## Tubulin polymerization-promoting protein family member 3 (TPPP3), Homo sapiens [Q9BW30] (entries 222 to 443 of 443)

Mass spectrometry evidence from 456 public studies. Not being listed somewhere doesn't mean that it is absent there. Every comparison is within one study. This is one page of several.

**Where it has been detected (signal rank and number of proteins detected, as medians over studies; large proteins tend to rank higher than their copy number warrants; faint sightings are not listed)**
- skeletal muscle myotubes  rank 2300 of 3600 (1 study)
- testis  rank 2900 of 5700 (1 study)
- CHME3 cells  rank 2400 of 3800 (1 study)
- A549 cells  rank 3500 of 7400 (10 studies, middle half 2700 to 4100)
- liver  rank 3100 of 5800 (4 studies, 2300 to 3600)
- HEK293 cells  rank 3500 of 7100 (5 studies, 460 to 4700)
- BE(2)-C cells  rank 3100 of 5400 (2 studies, 1500 to 4700)
- SW620 cells  rank 3500 of 6800 (3 studies, 2600 to 4300)
- peripheral blood mononuclear cells  rank 3300 of 5900 (1 study)
- colon goblet cells  rank 3600 of 6800 (1 study)
- GP2d cells  rank 3500 of 6200 (1 study)
- neural stem cells  rank 4100 of 8400 (2 studies, 3700 to 4500)
- Hs 578T cells  rank 3300 of 5500 (1 study)
- Calu-3 cells (Homo sapiens with Severe acute respiratory syndrome coronavirus 2)  rank 3900 of 7500 (2 studies, 3800 to 4000)
- iPSC-derived cortical neurons  rank 3300 of 5500 (2 studies, 2800 to 3900)
- metastatic pancreatic ductal adenocarcinoma tumor  rank 3800 of 7000 (1 study)
- kidney tubules  rank 3200 of 5000 (1 study)
- mammary epithelial and breast cancer cell lines  rank 3000 of 4300 (1 study)
- A549 cells (Homo sapiens with Influenza B virus)  rank 3300 of 5300 (1 study)
- HEK293T cells  rank 3900 of 7300 (7 studies, 1000 to 5600)
- HAP1 cells  rank 4000 of 7400 (6 studies, 2400 to 5200)
- pancreatic stroma  rank 3400 of 5300 (1 study)
- AML blasts  rank 3800 of 5800 (2 studies, 3400 to 4100)
- liver metastasis  rank 4300 of 7000 (1 study)
- SW480 cells  rank 4500 of 7900 (1 study)
- colorectal cancer organoids  rank 4100 of 6200 (1 study)
- MDA-MB-231 cells  rank 3900 of 5700 (1 study)
- placenta barrier model  rank 4400 of 7000 (1 study)
- HFFF-TERT fibroblasts (Homo sapiens with Human betaherpesvirus 5)  rank 4700 of 7800 (1 study)
- exocrine pancreas  rank 4500 of 6700 (1 study)
- TT cells  rank 5000 of 8100 (1 study)
- SW1463 cells  rank 5200 of 8600 (1 study)
- CD34+ hematopoietic stem/progenitor cells  rank 4700 of 7000 (1 study)
- KCNR cells  rank 5300 of 8700 (1 study)
- PANC-1 cells  rank 5300 of 8600 (1 study)
- HFFF2 cells (Homo sapiens with Human betaherpesvirus 5)  rank 4700 of 6800 (1 study)
- mesenchymal stem cells  rank 5000 of 7500 (1 study)
- colon organoids  rank 5200 of 7500 (1 study)
- embryonic stem cells  rank 6200 of 9000 (1 study)

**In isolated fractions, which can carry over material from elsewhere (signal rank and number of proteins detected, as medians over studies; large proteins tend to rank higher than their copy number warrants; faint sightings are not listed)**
- hippocampus, lysis buffer extract  rank 99 of 4300 (1 study)
- iPSC-derived motor neurons, synaptosomes  rank 110 of 3300 (1 study)
- hippocampus, RIPA buffer extract  rank 200 of 4200 (1 study)
- bronchial epithelial cells, mucus  rank 200 of 4000 (1 study)
- prefrontal cortex, extracellular vesicles  rank 110 of 820 (1 study)
- hippocampus, extracellular vesicles  rank 120 of 870 (1 study)
- frontal cortex, aggregate-depleted supernatant  rank 170 of 1500 (1 study)
- cerebral cortex, synaptosomes  rank 130 of 840 (1 study)
- bronchoalveolar lavage fluid, depleted of abundant proteins  rank 160 of 1200 (2 studies, 140 to 180)
- iPSC-derived astrocytes, culture medium  rank 260 of 3100 (1 study)
- LoVo cells, culture medium  rank 220 of 2100 (1 study)
- caudate nucleus, extracellular vesicles  rank 160 of 840 (1 study)
- spinal cord, synaptoneurosomes  rank 410 of 5500 (1 study)
- nasal epithelial cells, mucus  rank 360 of 4000 (1 study)
- brain, extracellular matrix  rank 240 of 1200 (1 study)
- brain, total lysate  rank 220 of 1100 (1 study)
- stomach, ultrafiltrate below 10 kDa  rank 280 of 1700 (1 study)
- skin, cellular extract  rank 290 of 1500 (1 study)
- frontal cortex, high-speed pellet  rank 260 of 1100 (1 study)
- amniotic epithelial cells, culture medium  rank 240 of 890 (1 study)
- white matter, extracellular vesicles  rank 490 of 3500 (1 study)
- placenta, extracellular matrix  rank 280 of 1100 (1 study)
- angular gyrus, sarkosyl-insoluble fraction  rank 540 of 4000 (1 study)
- brain white matter, myelin  rank 600 of 4600 (1 study)
- frontal cortex, sarkosyl-insoluble fraction  rank 360 of 1400 (2 studies, 120 to 600)
- HT-29 cells, culture medium  rank 460 of 2200 (1 study)
- substantia nigra, neuromelanin granules  rank 500 of 1800 (1 study)
- amniotic fluid, extracellular vesicles  rank 730 of 3400 (3 studies, 340 to 1200)
- LoVo cells, extracellular vesicles  rank 580 of 2000 (1 study)
- neuroblastoma xenograft, plasma membrane  rank 920 of 4400 (1 study)
- NCI-H358 cells in decellularized lung scaffold, extracellular matrix extract (Homo sapiens with Rattus norvegicus)  rank 840 of 3000 (1 study)
- colorectal cancer organoids, culture medium  rank 1100 of 3700 (1 study)
- cerebral cortex, synaptoneurosomes  rank 1400 of 5400 (1 study)

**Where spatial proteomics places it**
- nucleus (UniProt gives cytoplasm and cytoskeleton)  Flp-In 293 cells
- cytosol  iNeurons

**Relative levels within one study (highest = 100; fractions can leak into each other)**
- HCC1419 cells 100, BT-20 cells 9, HCC38 cells 8, HCC1143 cells 7, down to CAL-51 cells 6
- SUM185PE cells 100, HCC1937 cells 17, MDA-MB-468 cells 11, MDA-MB-231 cells 11, down to HCC2157 cells 9
- HT-29 cells 100, induced pluripotent stem cells 5, RKO cells 4
- embryoid bodies 100, foreskin fibroblasts 27, embryonic stem cells 20
- COR-L24 cells 100, TT cells 32
- spinal cord 100
- stromal vascular fraction 100, white adipose tissue 48
- SNU-182 cells 100, HuH-6 cells 91, PLC/PRF/5 cells 38, HepG2 cells 5, down to PH5CH hepatocytes 2
- SNU-182 cells 100, Huh-6 cells 91, PLC/PRF/5 cells 39, HepG2 cells 5, down to PH5CH cells 2
- SH-SY5Y cells 100, NBL-S cells 81, NLF cells 35
- KURAMOCHI cells 100, IGROV1 cells 10

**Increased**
- human A375 melanoma cells; vemurafenib (24 h) vs untreated: 2.7× (n=3)
- albumin-depleted amniotic fluid from pregnant women; about 26 weeks vs about 20 weeks of gestation: 1.4× (n=7)
- albumin-depleted amniotic fluid from pregnant women; about 31-33 weeks vs about 20 weeks of gestation: 1.6× (n=7)
- extracellular vesicles isolated from human amniotic fluid; term vs second trimester gestation: 2.9× (n=6)
- brain tissue from human donors; c9+FTLD-TDP vs healthy control: 2.2× (n=10)
- chondrocytes freshly isolated from knee cartilage of people with osteoarthritis; high-grade (degraded) vs low-grade (intact) cartilage from the same patients: 1.4× (n=68)
- human cerebral organoids derived from stem cells; day 43 vs day 0 of differentiation: 2× (n=4)
- human cerebral organoids derived from stem cells; day 70 vs day 0 of differentiation: 2.6× (n=4)
- human cerebral organoids derived from stem cells; day 120 vs day 0 of differentiation: 2.5× (n=4)
- 10-week cortical organoids differentiated from human induced pluripotent stem cells vs human induced pluripotent stem cells (UCLiOO017-A-1 line); cortical organoids (IDMA medium) vs undifferentiated iPSCs: quantified only in IDMA organoid (n=3)
- laser-capture microdissected dentate gyrus of human hippocampus; semantic dementia vs non-demented controls: 1.8× (n=15)
- normal human dermal fibroblasts cultured in vitro; conversion into adipocyte-like cells vs non-converted fibroblasts: quantified only in Adipocyte-like (n=6)
- human neural stem cells differentiated in culture for 14 days vs human neural stem cells in culture; 14 days of differentiation (PBS) vs undifferentiated: 2.5× (n=3)
- human neocortex-derived neuroepithelial stem cell cultures; 30 days of differentiation vs undifferentiated stem cells: 110× (n=3)
- human neocortex-derived neuroepithelial stem cell cultures; 60 days of differentiation vs undifferentiated stem cells: 90× (n=3)
- human neocortex-derived neuroepithelial stem cell cultures; 90 days of differentiation vs undifferentiated stem cells: 130× (n=3)
- human neocortex-derived neuroepithelial stem cell cultures; 120 days of differentiation vs undifferentiated stem cells: 190× (n=2)
- embryoid bodies differentiated from human hi12 iPSCs vs human hi12 induced pluripotent stem cells; embryoid bodies vs iPSCs: 6.5× (n=3)
- embryoid bodies differentiated from human H9 embryonic stem cells vs human H9 embryonic stem cells; embryoid body differentiation vs undifferentiated stem cells: 4.8× (n=3)
- embryoid bodies differentiated from human HS980 embryonic stem cells vs human HS980 embryonic stem cells; embryoid body differentiation vs undifferentiated stem cells: 2.5× (n=3)
- patient-derived GNS166 glioma stem cells cultured as adherent neural stem cell cultures; 5 µM FRB44 vs untreated: 2× (n=4)
- patient-derived GNS166 glioma stem cells cultured as adherent neural stem cell cultures; 5 µM FRB56 vs untreated: 1.9× (n=4)
- human GSC456 glioblastoma stem cells; YRDC knockdown vs control knockdown, both in high threonine medium: 1.6× (n=4)
- human HEK293T cells; chronic heat stress 39 °C for 4 days vs 37 °C, Hsp90β knockout: 1.7× (n=3)
- hepatic progenitor cells (day 9 of differentiation) derived from human embryonic stem cells; HNF4A DNA-binding domain deletion vs wild type, at day 9: quantified only in Day 9 DBD mutant (n=4)
- immature hepatocytes (day 16 of differentiation) derived from human embryonic stem cells; HNF4A DNA-binding domain deletion vs wild type, at day 16: quantified only in Day 16 DBD mutant (n=4)
- human Huh7 hepatoma cells; 10 mM FAC with copper vs 10 mM FAC alone: 1.5× (n=4)
- H9 human embryonic stem cells differentiating into induced neurons by NGN2 induction; day 1 vs day 0 of neuronal differentiation: 2.4× (n=2)
- H9 human embryonic stem cells differentiating into induced neurons by NGN2 induction; day 2 vs day 0 of neuronal differentiation: 7.4× (n=2)
- H9 human embryonic stem cells differentiating into induced neurons by NGN2 induction; day 4 vs day 0 of neuronal differentiation: 20× (n=2)
- H9 human embryonic stem cells differentiating into induced neurons by NGN2 induction; day 6 vs day 0 of neuronal differentiation: 23× (n=2); this study has 3 more such comparisons
- human iPSC-derived NGN2-induced glial-free excitatory neurons (igNeurons) differentiated from iPSCs; day 15 vs day 9 of differentiation: 1.7× (n=3)
- human iPSC-derived cells carrying doxycycline-inducible NGN2, cultured feeder-free; day 7 of neuronal induction vs undifferentiated iPSCs: quantified only in Day 7 neurons (n=3)
- human iPSC-derived cells carrying doxycycline-inducible NGN2, cultured feeder-free; day 14 of neuronal induction vs undifferentiated iPSCs: quantified only in Day 14 neurons (n=3)
- human induced pluripotent stem cells differentiated into keratinocytes in culture; day 17 of differentiation vs day 0: 9.2× (n=5)
- human KOLF2.1J iPSCs differentiated into neurons in culture; day 7 of neuronal differentiation vs undifferentiated iPSCs: 3.4× (n=5)
- human KOLF2.1J iPSCs differentiated into neurons in culture; day 10 of neuronal differentiation vs undifferentiated iPSCs: 4.3× (n=5)
- human KOLF2.1J iPSCs differentiated into neurons in culture; day 14 of neuronal differentiation vs undifferentiated iPSCs: 6.5× (n=5)
- human KOLF2.1J iPSCs differentiated into neurons in culture; day 21 of neuronal differentiation vs undifferentiated iPSCs: 9.4× (n=5)
- human KOLF2.1J iPSCs differentiated into neurons in culture; day 28 of neuronal differentiation vs undifferentiated iPSCs: 10× (n=5)
- human NGN3-inducible iPSC-derived neurons (NGN3m line) differentiated in culture; day 5 vs day 0 of doxycycline-induced NGN3 differentiation: quantified only in Day 5 (n=3)
- immortalized human KM155C25 skeletal muscle satellite cells; differentiation day 1 (24 h) vs proliferating myoblasts (day -1): 2× (n=3)
- immortalized human KM155C25 skeletal muscle satellite cells; differentiation day 2 (48 h) vs proliferating myoblasts (day -1): 2.4× (n=3)
- immortalized human KM155C25 skeletal muscle satellite cells; differentiation day 3 (72 h) vs proliferating myoblasts (day -1): 2.6× (n=3)
- immortalized human KM155C25 skeletal muscle satellite cells; differentiation day 4 (96 h) vs proliferating myoblasts (day -1): 2.7× (n=3)
- human LUHMES cells differentiated towards neurons in culture; day 15 of differentiation vs day 0, wild type: quantified only in WT day 15 (n=3)
- human MKL-1 Merkel cell carcinoma cells; TA shRNA knockdown vs wild type (10 days): 2× (n=3)
- human iPSC-derived patterned motor neurons; differentiation time point 10 vs time point 1: 11× (n=2)
- immortalized human skeletal muscle cells (7304.1 line) in differentiation medium vs immortalized human skeletal muscle cells (7304.1 line) in proliferation medium; differentiation medium vs proliferation medium: quantified only in differentiated control (n=3)
- primary human myotubes differentiated in culture from skeletal muscle myoblasts in serum-free medium; day 10 vs day 1 of differentiation, without IGF1: 1.9× (n=4)
- primary human myotubes differentiated in culture from skeletal muscle myoblasts in serum-free medium; day 10 vs day 1 of differentiation, with IGF1: 1.7× (n=4)
- 3D neural stem cell spheroids derived from human SBAD2 iPSCs by neural induction vs human SBAD2 induced pluripotent stem cells; day 21 neural stem cells vs day 0 iPSCs: quantified only in D21 control (n=5)
- human ReNcell neural stem cells differentiated into neurons; day 3 vs day 0 of neuronal induction, 2D culture: 5.8× (n=2)
- human ReNcell neural stem cells differentiated into neurons; day 8 vs day 0 of neuronal induction, 2D culture: 6.7× (n=2)
- human ReNcell neural stem cells differentiated into neurons; day 18 vs day 0 of neuronal induction, 2D culture: 2.5× (n=2)
- human SH-SY5Y neuroblastoma cells; retinoic acid (7 days) vs vehicle: quantified only in RA 7 d (n=3)
- human SH-SY5Y neuroblastoma cells; differentiated vs undifferentiated, wild type: 2.5× (n=3)
- human SH-SY5Y neuroblastoma cells; FT671 vs DMSO, undifferentiated: 3.5× (n=3)
- human SH-SY5Y neuroblastoma cells; retinoic acid then retinoic acid plus TPA in 10% FBS for 6 days vs undifferentiated: 1.7× (n=3)
- human SH-SY5Y neuroblastoma cells; retinoic acid then retinoic acid plus TPA in 3% FBS for 6 days vs undifferentiated: 2× (n=3)
- human SKOV3-IP1 ovarian cancer cells; 500 nM decitabine vs untreated: quantified only in decitabine (n=3)
- sputum of adults and adolescents; primary ciliary dyskinesia vs cystic fibrosis before therapy: 2× (n=29)
- sputum of people with cystic fibrosis; ELX/TEZ/IVA treatment vs baseline before treatment: 1.8× (n=23)
- human SW620 colorectal adenocarcinoma cells vs human SW480 colorectal adenocarcinoma cells; SW620 vs SW480 cells: 3.5× (n=3)
- laser-microdissected grey matter of temporal cortex from human post-mortem brain; semantic dementia vs non-demented controls: 2.5× (n=22)
- post-mortem middle temporal lobe grey matter from human donors; early-onset Alzheimer's disease vs age-matched cognitively unimpaired younger controls: 3× (n=11)
- post-mortem middle temporal lobe grey matter from human donors; late-onset Alzheimer's disease vs age-matched cognitively unimpaired older controls: 1.9× (n=31)
- tissue-engineered human veins; reconditioning with whole blood vs decellularized: 1.7× (n=15)
- human WaGa Merkel cell carcinoma cells; TA shRNA knockdown vs no knockdown, both with doxycycline for 9 days: 1.7× (n=3)
- human WaGa Merkel cell carcinoma cells; TA shRNA knockdown vs wild type (10 days): 1.5× (n=3)

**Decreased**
- human A375 melanoma cells; riboflavin-deficient vs 1 µM riboflavin medium, 144 h: 2.1× (n=5)
- adrenal gland tissue from children; adrenocortical tumour vs normal adrenal tissue: 1.7× (n=32)
- surgically resected breast tissue from patients with triple-negative breast cancer; triple-negative breast tumor vs matched adjacent non-tumor tissue: 1.9× (n=9)
- human Calu-3 lung adenocarcinoma cells; alpha variant SARS-CoV-2 (3 days) vs not infected: 1.5× (n=3)
- human Calu-3 lung adenocarcinoma cells; ancestral SARS-CoV-2 (7 days) vs UV-inactivated ancestral virus: 1.5× (n=3)
- human Calu-3 lung adenocarcinoma cells; ancestral SARS-CoV-2 (7 days) vs not infected: 1.5× (n=3)
- human Calu-3 lung adenocarcinoma cells; alpha variant SARS-CoV-2 (7 days) vs not infected: 1.8× (n=3)
- extracellular vesicles isolated from the interstitium of human colon tissue; colon tumour vs non-tumour mucosa: 3.1× (n=10)
- colon tissue from colorectal cancer patients; colorectal cancer tumor vs adjacent normal tissue: 2.5× (n=45)
- colorectal adenocarcinoma tissue of colorectal cancer patients vs colonic mucosa of colorectal cancer patients; colorectal adenocarcinoma vs matched benign colonic mucosa: 5.3× (n=15)
- laser-microdissected dermis of human skin biopsies; lesional vs non-lesional skin of psoriasis patients: 1.8× (n=8)
- laser-microdissected epithelial cells from human fallopian tube lesions and high-grade serous carcinoma; STIL vs FOXJ1-negative epithelium: 5.8× (n=8)
- laser-microdissected epithelial cells from human fallopian tube lesions and high-grade serous carcinoma; p53 signature vs FOXJ1-negative epithelium: 5.8× (n=5)
- laser-microdissected epithelial cells from human fallopian tube lesions and high-grade serous carcinoma; invasive carcinoma vs FOXJ1-negative epithelium: 29× (n=6)
- human HEK293T cells; chronic heat stress 39 °C for 1 day vs 37 °C, wild type: 1.7× (n=3)
- human HEK293T cells; MG132 vs DMSO in complete medium: 1.9× (n=4)
- human HEK293T cells; MLN4924 vs DMSO in complete medium: 1.7× (n=4)
- human HEK293T cells; MG132 vs DMSO in cysteine-free medium: 2.3× (n=4)
- human HEK293T cells; MLN4924 vs DMSO in cysteine-free medium: 1.6× (n=4)
- day-12 induced neurons derived from human H9 embryonic stem cells; FAM134A/B/C, TEX264 and CCPG1 quintuple knockout vs wild type: 1.5× (n=3)
- laser-microdissected inner epidermis (excluding stratum corneum) of human skin biopsies; lesional vs non-lesional skin of psoriasis patients: 2.4× (n=8)
- intestinal biopsies (ileum or colon) from newly diagnosed, treatment-naive patients and healthy controls; Crohn's disease vs healthy control: 1.6× (n=67)
- small extracellular vesicles from the supernatant of human iPSC-derived astrocytes; TNFα and IL-1β stimulation (14 days) vs unstimulated: 1.7× (n=5)
- human iPSC-derived cardiomyocytes; day 60 vs day 5 of maturation, wild type: quantified only in WT day 5 (n=3)
- human iPSC-derived cardiomyocytes; day 60 vs day 5 of maturation, cTnC D65A mutant: quantified only in D65A day 5 (n=3)
- human induced pluripotent stem cells differentiated into keratinocytes in culture; passage 0 vs day 17 of differentiation: quantified only in Day 17 (n=5)
- human jejunal enteroids derived from adult stem cells; basal-out suspension culture vs Matrigel culture, both in differentiation medium for 6 days: 11× (n=4)
- human jejunal enteroids derived from adult stem cells; apical-out suspension culture vs Matrigel culture, both in differentiation medium for 6 days: 2.6× (n=4)
- iPSC-derived kidney organoids at day 25 of differentiation; hypoxia (1% O2, 48 h) then 5-day normoxic recovery vs normoxia at day 25: 1.6× (n=4)
- kidney organoids differentiated from human induced pluripotent stem cells; day 34 vs day 22 of differentiation: 2.2× (n=3)
- lung tissue of non-small cell lung cancer patients; lung tumor vs normal tumor-adjacent tissue: 3.2× (n=25)
- airway cells laser-microdissected from human lung tissue sections; fibrotic honeycomb airways vs non-fibrotic control airways: 2.2× (n=6)
- early-stage non-small cell lung cancer tumours; large cell carcinoma vs adenocarcinoma: 1.6× (n=22)
- human MCF7 breast cancer cells; co-culture with MDA-MB-231 cells (24 h, Transwell) vs culture alone: 1.3× (n=3)
- hSYN1::dTomato-positive cells FACS-sorted from telencephalic organoids grown from human H9 dual reporter stem cells; day 120 vs day 40 in hSYN1::dTomato+ neurons: 2.5× (n=3)
- human PANC-1 pancreatic cancer cells; RMC-7977 (168 h) vs DMSO: 3.1× (n=3)
- human induced pluripotent stem cell-derived retinal pigment epithelium monolayers; 48 h after enzymatic dissociation vs undissociated monolayer: 1.5× (n=3)
- vastus lateralis skeletal muscle of adult men; long-term endurance training vs untrained, in men: 1.5× (n=9)
- vastus lateralis skeletal muscle of adult women; long-term endurance training vs untrained, in women: 1.4× (n=8)
- skin biopsies of human volunteers and psoriasis patients; psoriatic lesional skin vs healthy skin: 3× (n=5)
- skin biopsies of human volunteers and psoriasis patients; lesional vs normally looking skin of psoriasis patients: 3.8× (n=5)
- full-thickness skin biopsies from leg wounds of healthy older adults; 2 days after wounding vs 1 day after wounding: 2.8× (n=14)
- full-thickness skin biopsies from leg wounds of healthy older adults; 7 days after wounding vs 1 day after wounding: 3.9× (n=14)
- sonicate fluid from arthroplasty components removed at revision surgery from people; periprosthetic joint infection vs non-infectious arthroplasty failure: 3.8× (n=24)
- intact dorsal forebrain-enriched telencephalic organoids grown from human H9 embryonic stem cells; day 60 vs day 40: 1.9× (n=3)
- human WERI-RB1 retinoblastoma cells; etoposide-resistant WERI-ETOR vs parental WERI-RB1: 1.7× (n=5)

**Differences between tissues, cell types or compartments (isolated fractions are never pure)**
- extracellular vesicles isolated by density gradient from postmortem brain tissue of individuals with Alzheimer's disease; density fraction 4 (endo-lysosomal-enriched EVs) vs fraction 1 (plasma membrane-enriched EVs): 1.8× lower (n=8)
- extracellular vesicles isolated by density gradient from postmortem brain tissue of individuals with Alzheimer's disease; density fraction 7 (mitochondria-enriched EVs) vs fraction 4 (endo-lysosomal-enriched EVs): 2.3× lower (n=8)
- extracellular vesicles isolated by density gradient from postmortem brain tissue of individuals with Alzheimer's disease; density fraction 8 vs fraction 1: 4× lower (n=5)
- cortical brain tissue of healthy adult humans; isolated cerebral vessels vs bulk cortical tissue: 19× lower (n=4)
- laser-microdissected epithelial cells from human fallopian tube lesions and high-grade serous carcinoma; FOXJ1-positive vs FOXJ1-negative epithelium: 5× higher (n=25)
- Homo sapiens; fibroblastic focus vs adjacent alveoli: 2.1× lower (n=6)
- Homo sapiens; HT-29 cells vs iPSCs: 21× higher (n=3)
- Homo sapiens; inner foreskin vs outer foreskin: 1.7× lower (n=26)
- Homo sapiens; KURAMOCHI vs NIHOVCAR3 cells: quantified only in KURAMOCHI (n=6)
- Homo sapiens; KURAMOCHI vs CAOV3 cells: quantified only in KURAMOCHI (n=6)
- human neural stem cells; nucleus vs cytosol: 1.6× lower (n=4)
- Homo sapiens; hSYN1::dTomato+ neurons vs SOX2::EGFP+ progenitors at day 40: 1.7× higher (n=3)
- Homo sapiens; hSYN1::dTomato+ neurons vs SOX2::EGFP+ progenitors at day 90: 3.5× lower (n=3)
- Homo sapiens; hSYN1::dTomato+ neurons vs SOX2::EGFP+ progenitors at day 120: 2.9× lower (n=3)
- Homo sapiens; islets vs exocrine tissue, non-pregnant: 3.2× higher (n=6)
- Homo sapiens; PC3 vs 22RV1 cells, both vehicle controls in full medium: quantified only in 22RV1 control (n=2)
- Homo sapiens skeletal muscle fibers; fast-twitch vs slow-twitch fibers, before training: 3.4× lower (n=5)
- Homo sapiens; skull vs vertebra: 2.5× higher (n=15)
- formalin-fixed paraffin-embedded mid-gestation human fetal brain tissue (14-16 gestational weeks); spinal cord vs cerebral cortex: quantified only in spinal cord (n=6)
- Homo sapiens; visceral vs subcutaneous adipose tissue: 1.7× higher (n=32)
- laser-microdissected formalin-fixed post-mortem human brain tissue; white matter vs cortex in control brain: 6.2× higher (n=3)